A1bgl1, Alpha-1-B glycoprotein like 1 in Rattus norvegicus

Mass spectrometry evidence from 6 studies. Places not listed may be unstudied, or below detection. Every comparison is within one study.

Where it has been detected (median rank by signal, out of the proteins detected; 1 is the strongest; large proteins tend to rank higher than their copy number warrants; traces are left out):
* bronchoalveolar lavage fluid; no. 700 of 1100 (1 study)
* heart; no. 1500 of 3200 (2 studies, 1400 to 1600)
* trigeminal ganglion; no. 2500 of 4800 (1 study)
* heart primordium; no. 4300 of 7200 (1 study)
* primitive heart tube; no. 4400 of 7100 (1 study)

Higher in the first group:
* liver of adult female Wistar rats; pregnancy (day 18 of gestation) vs non-pregnant: 4.9x (n=7)